## Saccharomyces cerevisiae SWR1 (Helicase SWR1)

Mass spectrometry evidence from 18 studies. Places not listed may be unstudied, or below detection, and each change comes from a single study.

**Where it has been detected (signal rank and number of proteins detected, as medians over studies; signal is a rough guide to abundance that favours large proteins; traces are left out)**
• cultured cells	rank 2200 of 3600 (12 studies, middle half 2000 to 2400)

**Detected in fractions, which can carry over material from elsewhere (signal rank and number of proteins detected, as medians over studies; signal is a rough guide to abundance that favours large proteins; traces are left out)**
• cultured cells, chromatin	rank 220 of 4300 (2 studies, 83 to 350)
• cultured cells, nucleus	rank 1000 of 3400 (1 study)

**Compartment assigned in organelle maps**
• nucleus	yeast cells

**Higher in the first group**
• oleate vs glucose as carbon source, in whole cells of Saccharomyces cerevisiae strain BY4741: 2.9x (n=4)

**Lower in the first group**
• tunicamycin (4 h) vs untreated, in rpn4 deletion cells, in wild-type Saccharomyces cerevisiae cells grown in SCD medium: 2.1x (n=4)
• nitrogen limitation (C/N 30) vs carbon limitation, in Saccharomyces cerevisiae chemostat cultures at dilution rate 0.2 per hour: 1.4x (n=2)
• nitrogen limitation (C/N 50) vs carbon limitation, in Saccharomyces cerevisiae chemostat cultures at dilution rate 0.2 per hour: 1.7x (n=2)
• Zeocin vs untreated, in wild-type cells, in chromatin fraction of alpha-factor G1-arrested Saccharomyces cerevisiae cells: 2.7x (n=3)
• 8 mM DTT (2 h) vs untreated, in whole-cell homogenate of Saccharomyces cerevisiae (strain SSY122) cells grown in SCD medium: 1.7x (n=3)
• 2 ug/ml tunicamycin (3 h) vs untreated, in whole-cell homogenate of Saccharomyces cerevisiae (strain SSY122) cells grown in SCD medium: 1.8x (n=3)

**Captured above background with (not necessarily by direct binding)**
• Sgo1-FLAG pull-down vs untagged control, in anti-FLAG pull-downs of Sgo1-6His-3FLAG from benomyl-arrested Saccharomyces cerevisiae cells vs anti-FLAG pull-downs of untagged Sgo1 from benomyl-arrested Saccharomyces cerevisiae cells: 2.1x (n=5)